# Sus scrofa DDAH family member 2, ADMA-independent (DDAH2)

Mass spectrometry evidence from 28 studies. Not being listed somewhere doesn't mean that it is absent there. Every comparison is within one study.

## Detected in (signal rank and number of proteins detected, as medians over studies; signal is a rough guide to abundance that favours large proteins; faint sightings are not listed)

• lung	#160 of 2800 (2 studies, 110 to 220)
• endometrium	#360 of 5100 (1 study)
• longissimus dorsi muscle	#370 of 5100 (1 study)
• lung	#360 of 4200 (2 studies, 280 to 440)
• airway leukocytes	#340 of 2400 (1 study)
• lung lower lobe	#390 of 3200 (1 study)
• caudate nucleus	#530 of 5100 (1 study)
• lung upper lobe	#410 of 2900 (1 study)
• breast	#400 of 2200 (1 study)
• cerebral cortex	#620 of 4600 (1 study)
• pancreas	#1000 of 6500 (2 studies, 950 to 1200)
• artery	#610 of 2100 (1 study)
• vocal fold	#570 of 1600 (1 study)
• IPEC-J2 cells	#680 of 2000 (1 study)
• small intestine submucosa	#550 of 1300 (1 study)
• pancreatic ductal organoids	#1400 of 8300 (1 study)
• skeletal muscle	#900 of 3000 (1 study)
• heart left ventricle	#800 of 2400 (2 studies, 790 to 820)
• heart	#820 of 2400 (1 study)
• glomerulus	#680 of 1400 (1 study)
• fermented sausage (Sus scrofa with Lactococcus lactis)	#810 of 1900 (1 study)
• IPEC-J2 cells (Sus scrofa with Salmonella enterica)	#900 of 2100 (1 study)
• heart	#780 of 1400 (1 study)
• anterior pituitary cells	#1700 of 6400 (1 study)
• pituitary gland	#1800 of 6400 (1 study)
• oocytes	#1100 of 1700 (1 study)
• stomach pylorus	#1500 of 3000 (1 study)
• liver	#2200 of 5600 (1 study)

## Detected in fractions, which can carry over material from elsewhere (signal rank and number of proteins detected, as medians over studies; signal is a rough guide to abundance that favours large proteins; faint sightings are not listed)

• artery, decellularized extracellular matrix	#520 of 2400 (1 study)
• gastric parietal cells, stimulation-associated vesicles	#600 of 2400 (1 study)
• gastric parietal cells, tubulovesicles	#620 of 2400 (1 study)

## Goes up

• 240 days vs 60 days of age [backfat of Ningxiang barrow pigs]: 1.6× (n=3)
• 360 days vs 60 days of age [backfat of Ningxiang barrow pigs]: 1.8× (n=3)

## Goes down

• 6 months vs 0 months old, large-body Lijiang pigs [longissimus dorsi muscle of large-body Lijiang pigs]: 2.7× (n=3)
• 6 months vs 0 months old, small-body Lijiang pigs [longissimus dorsi muscle of small-body Lijiang pigs]: 2.5× (n=3)